**Small ribosomal subunit protein uS12 (rpsL), Helicobacter pylori [P0A0X5]**

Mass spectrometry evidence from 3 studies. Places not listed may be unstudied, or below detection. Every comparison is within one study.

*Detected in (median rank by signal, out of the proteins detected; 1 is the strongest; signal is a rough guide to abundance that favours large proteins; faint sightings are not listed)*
cultured cells; #190 of 1100 (3 studies, 25 to 300)

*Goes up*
trypsin shaving vs no trypsin, 10 min, unfixed cells [shaving supernatant of live Helicobacter pylori strain J99 cells]: 5.4× (n=4)
trypsin shaving vs no trypsin, 20 min, unfixed cells [shaving supernatant of live Helicobacter pylori strain J99 cells]: 5.1× (n=4)
trypsin shaving vs no trypsin, 30 min, unfixed cells [shaving supernatant of live Helicobacter pylori strain J99 cells]: 8.4× (n=4)